Homo sapiens Protein kinase C beta type (PRKCB) (entries 1 to 180 of 360)

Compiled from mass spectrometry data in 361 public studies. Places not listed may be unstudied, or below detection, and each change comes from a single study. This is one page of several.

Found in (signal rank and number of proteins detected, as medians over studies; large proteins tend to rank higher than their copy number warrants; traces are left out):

premotor cortex [rank 200 of 3700 (1 study)]
substantia nigra [rank 250 of 3200 (4 studies, 120 to 720)]
Ewing sarcoma xenograft tumors (Homo sapiens with Mus musculus) [rank 420 of 5600 (1 study)]
chronic lymphocytic leukemia cells [rank 340 of 3800 (3 studies, 240 to 500)]
prefrontal cortex [rank 400 of 5000 (2 studies, 130 to 660)]
Ewing sarcoma cells [rank 520 of 7300 (1 study)]
temporal lobe [rank 390 of 3800 (1 study)]
blood platelets [rank 340 of 2600 (4 studies, 130 to 440)]
iPSC-derived cortical neurons [rank 480 of 4600 (1 study)]
platelets [rank 410 of 3100 (7 studies, 240 to 600)]
skin-derived mast cells [rank 480 of 4100 (1 study)]
cerebral cortex [rank 600 of 5500 (5 studies, 390 to 3400)]
A673 cells [rank 640 of 5900 (2 studies, 610 to 660)]
peripheral blood AML blasts [rank 630 of 5500 (1 study)]
sputum [rank 430 of 2600 (1 study)]
temporal cortex [rank 600 of 4800 (2 studies, 560 to 640)]
CD4+CCR6+ T cells [rank 610 of 5000 (1 study)]
blood neutrophils [rank 530 of 3500 (10 studies, middle half 440 to 880)]
occipital cortex [rank 550 of 3800 (1 study)]
frontal cortex [rank 570 of 3900 (4 studies, 260 to 590)]
MEG-01 cells [rank 780 of 7300 (2 studies, 450 to 1100)]
peripheral blood mononuclear cells [rank 700 of 5900 (5 studies, 400 to 1300)]
CD3+ T cells [rank 530 of 3100 (1 study)]
parietal cortex [rank 600 of 3700 (1 study)]
hippocampus [rank 640 of 4100 (4 studies, 520 to 1300)]
conventional CD4+ T cells [rank 550 of 3000 (1 study)]
adipose tissue mast cells [rank 560 of 3000 (1 study)]
H460 cells [rank 860 of 6500 (1 study)]
middle temporal gyrus [rank 630 of 3200 (1 study)]
CD34+ hematopoietic stem/progenitor cells [rank 960 of 7000 (1 study)]
memory T cells [rank 850 of 5500 (1 study)]
white matter [rank 580 of 2600 (5 studies, 160 to 730)]
skin mast cells [rank 630 of 2900 (1 study)]
naive B cells [rank 670 of 3300 (2 studies, 360 to 970)]
U1 cells (Homo sapiens with Human immunodeficiency virus 1) [rank 940 of 6400 (1 study)]
sensorimotor cortex [rank 660 of 3200 (1 study)]
intermediate monocytes [rank 790 of 4100 (1 study)]
HEL cells [rank 930 of 5500 (1 study)]
acute myeloid leukemia cells [rank 840 of 4300 (1 study)]
peripheral blood leukemia cells [rank 960 of 5600 (3 studies, 740 to 980)]
dorsolateral prefrontal cortex [rank 700 of 2800 (1 study)]
JeKo-1 cells [rank 980 of 5500 (1 study)]
neutrophils [rank 750 of 3100 (4 studies, 580 to 1500)]
monocytes (Homo sapiens with Zika virus) [rank 740 of 2800 (1 study)]
regulatory T cells [rank 780 of 3100 (1 study)]
HMy2.C1R cells [rank 1200 of 7700 (1 study)]
amygdala [rank 610 of 1700 (1 study)]
CD4+ T cells [rank 1100 of 5200 (4 studies, 840 to 3500)]
CD8+ T cells [rank 800 of 2800 (2 studies, 780 to 820)]
naive T cells [rank 1100 of 5400 (1 study)]
bone marrow plasma cells [rank 1100 of 4900 (2 studies, 320 to 1800)]
K562 cells [rank 1200 of 5900 (24 studies, middle half 920 to 1700)]
B cells [rank 820 of 2900 (3 studies, 100 to 1300)]
lymphoblastoid cells [rank 920 of 3600 (2 studies, 800 to 1000)]
pleura [rank 1200 of 5500 (1 study)]
T2 cells [rank 1100 of 4700 (1 study)]
perirhinal cortex [rank 1100 of 4900 (1 study)]
CD8+ T cell clones [rank 860 of 2800 (1 study)]
CD8+ CAR-T cells [rank 1300 of 6400 (1 study)]
thymus [rank 910 of 3100 (1 study)]
THP-1 cells (Homo sapiens with Semliki Forest virus) [rank 1200 of 4900 (1 study)]
T-ALL cells [rank 1200 of 4800 (2 studies, 970 to 1400)]
motor cortex [rank 950 of 3000 (1 study)]
brainstem [rank 1100 of 4000 (1 study)]
spleen [rank 990 of 3200 (1 study)]
KBM-7 cells [rank 1500 of 7500 (1 study)]
tonsil [rank 1100 of 3600 (2 studies, 570 to 1500)]
monocytes [rank 990 of 2900 (4 studies, 700 to 1600)]
SD-1 cells [rank 1400 of 5700 (1 study)]
AML blasts [rank 1500 of 5800 (2 studies, 630 to 2300)]
CA1 region of hippocampus [rank 1400 of 5300 (1 study)]
entorhinal cortex [rank 1400 of 4800 (1 study)]
monocyte-derived macrophages [rank 1500 of 5700 (7 studies, 1000 to 4400)]
CD34+ bone marrow cells [rank 1300 of 4100 (1 study)]
ML-2 cells [rank 1500 of 5800 (1 study)]
C1R cells [rank 960 of 2200 (1 study)]
melanoma [rank 1700 of 7300 (1 study)]
SET-2 cells [rank 1600 of 5900 (1 study)]
thrombus [rank 720 of 1200 (1 study)]
medulla oblongata [rank 1100 of 2900 (1 study)]
UT-7 cells [rank 1600 of 5900 (1 study)]
circulating osteoprogenitor cells [rank 1100 of 2900 (1 study)]
NCI-H929 cells [rank 1900 of 8500 (1 study)]
appendix [rank 950 of 2000 (1 study)]
B-ALL cells [rank 900 of 1800 (1 study)]
JJN-3 cells [rank 2000 of 8400 (1 study)]
T cells [rank 1400 of 4200 (4 studies, 620 to 2000)]
TEX cells [rank 1800 of 6800 (1 study)]
NB4 cells [rank 1500 of 4900 (2 studies, 1000 to 2000)]
retina [rank 1400 of 4100 (2 studies, 800 to 2000)]
umbilical cord blood [rank 1000 of 2200 (1 study)]
LGG275 astrocytoma cells [rank 1600 of 5300 (1 study)]
cortical organoids [rank 1600 of 4900 (3 studies, 1500 to 1800)]
brain [rank 1500 of 4500 (4 studies, 560 to 2500)]
AML cells [rank 1800 of 5800 (4 studies, 1600 to 2500)]
OCI cells [rank 1200 of 2900 (1 study)]
MOLT-4 cells [rank 1700 of 5600 (2 studies, 1700 to 1800)]
NALM-6 cells [rank 2100 of 8100 (1 study)]
PEER cells [rank 1400 of 3400 (1 study)]
peripheral blood leukocytes [rank 1500 of 4100 (1 study)]
feces (microbial community with Homo sapiens) [rank 960 of 1600 (1 study)]
low-density neutrophils [rank 1400 of 3200 (1 study)]
monocyte-derived dendritic cells [rank 1200 of 2100 (1 study)]
glioblastoma tumor [rank 1400 of 3100 (1 study)]
Mono-Mac-6 cells [rank 2000 of 6000 (1 study)]
adrenal gland [rank 1500 of 3600 (1 study)]
monocyte-derived mature dendritic cells (Homo sapiens with Human alphaherpesvirus 2) [rank 1600 of 3900 (1 study)]
U937 cells [rank 1900 of 5400 (6 studies, 700 to 3000)]
HEL92.1.7 cells [rank 2000 of 5800 (1 study)]
HSB-2 cells [rank 1500 of 3300 (1 study)]
THP-1 cells [rank 2000 of 5900 (13 studies, middle half 1500 to 2800)]
mature monocyte-derived dendritic cells (Homo sapiens with human herpesvirus 2) [rank 1600 of 3800 (1 study)]
monocyte-derived mature dendritic cells (Homo sapiens with Human alphaherpesvirus 1) [rank 1600 of 3900 (1 study)]
mobilized peripheral blood CD34+ cells [rank 2400 of 8300 (1 study)]
Jurkat cells [rank 2200 of 6500 (13 studies, middle half 2000 to 2400)]
HL-60 cells [rank 2100 of 5700 (3 studies, 1300 to 3300)]
monocyte-derived mature dendritic cells [rank 1700 of 3900 (1 study)]
bone marrow mesenchymal progenitor cells [rank 1600 of 3500 (1 study)]
colorectal cancer organoid cells [rank 1500 of 3000 (1 study)]
iPSC-derived retinal pigment epithelium [rank 2400 of 7600 (1 study)]
leukemic stem/progenitor cells [rank 2400 of 7800 (1 study)]
mature monocyte-derived dendritic cells [rank 1700 of 3800 (1 study)]
iPSC-derived microglia [rank 1900 of 4800 (4 studies, 1400 to 2600)]
iPSC-derived macrophages [rank 1900 of 4500 (4 studies, 1200 to 2800)]
PL-21 cells [rank 2100 of 5700 (1 study)]
skull [rank 1800 of 4200 (2 studies, 1500 to 2200)]
pelvis [rank 2100 of 5400 (1 study)]
Burkitt lymphoma tumor [rank 2000 of 4900 (1 study)]
SKM-1 cells [rank 2200 of 6000 (1 study)]
thoracic aorta [rank 2400 of 6800 (1 study)]
microglia [rank 2400 of 7200 (1 study)]
OPM-2 cells [rank 2600 of 8100 (1 study)]
MV4-11 cells [rank 2400 of 6700 (5 studies, 1700 to 4000)]
enteroids [rank 2300 of 6300 (1 study)]
LOUCY cells [rank 1800 of 3600 (1 study)]
mature monocyte-derived dendritic cells (Homo sapiens with human herpesvirus 1) [rank 1800 of 3800 (1 study)]
cerebellum [rank 1800 of 3700 (5 studies, 910 to 2400)]
MM6 cells [rank 2200 of 5900 (1 study)]
vertebra [rank 2200 of 5700 (1 study)]
LP-1 cells [rank 2600 of 8100 (1 study)]
bronchoalveolar lavage fluid [rank 2000 of 4600 (1 study)]
CD4+ CAR-T cells [rank 2100 of 5100 (1 study)]
Kasumi-1 cells [rank 2100 of 5000 (2 studies, 1700 to 2600)]
OCI-AML5 cells [rank 2400 of 5900 (1 study)]
olfactory bulb [rank 1700 of 3000 (2 studies, 1600 to 1800)]
macrophages [rank 1900 of 3600 (2 studies, 1500 to 2200)]
MOLM-13 cells [rank 2700 of 7600 (2 studies, 1800 to 3600)]
glioblastoma [rank 2500 of 6400 (3 studies, 1500 to 3900)]
OCI-AML3 cells [rank 2000 of 4100 (3 studies, 1800 to 2800)]
Flp-In T-REx 293 cells [rank 2900 of 8300 (1 study)]
pancreatic tumor [rank 3000 of 8200 (2 studies, 2400 to 3500)]
SW480 and SW620 cells [rank 2000 of 3700 (1 study)]
MUTZ-3 cells [rank 2100 of 4200 (1 study)]
medulloblastoma [rank 2900 of 7700 (2 studies, 2300 to 3500)]
iPSC-derived neurons [rank 2900 of 7600 (2 studies, 1500 to 4300)]
blood [rank 1900 of 3400 (1 study)]
SeAx cells [rank 2000 of 3500 (1 study)]
anterior lens capsule [rank 2500 of 5500 (1 study)]
iPSC-derived neural cells [rank 3000 of 8300 (1 study)]
gingival crevicular fluid (Homo sapiens with microbial community) [rank 1700 of 2500 (1 study)]
hepatic stellate cells [rank 2800 of 6400 (1 study)]
colon [rank 2400 of 4800 (3 studies, 1100 to 2500)]
high-grade glioma [rank 2400 of 4600 (1 study)]
ME-1 cells [rank 2700 of 5800 (1 study)]
nasal mucosa [rank 2200 of 4000 (1 study)]
CCRF-CEM cells [rank 2200 of 3600 (1 study)]
ALL-SIL cells [rank 2100 of 3300 (1 study)]
PLB-985 cells [rank 2800 of 5900 (1 study)]
OCI-AML2 cells [rank 2800 of 6100 (1 study)]
iPSC-derived dopaminergic neurons [rank 3400 of 8800 (1 study)]
occipital artery [rank 2300 of 4200 (1 study)]
P12-ICHIKAWA cells [rank 2100 of 3300 (1 study)]
EOL-1 cells [rank 2800 of 5900 (1 study)]
HFFF-TERT fibroblasts (Homo sapiens with human cytomegalovirus) [rank 2800 of 5800 (1 study)]
aortic smooth muscle cells [rank 2700 of 5300 (1 study)]
lung [rank 3200 of 7300 (4 studies, 1700 to 3800)]
adipose-derived stem cells [rank 2100 of 3100 (1 study)]
cerebral organoids [rank 3200 of 6800 (5 studies, 2800 to 3500)]
KG-1a cells [rank 3000 of 6000 (1 study)]
medulloblastoma tumor [rank 3500 of 8300 (1 study)]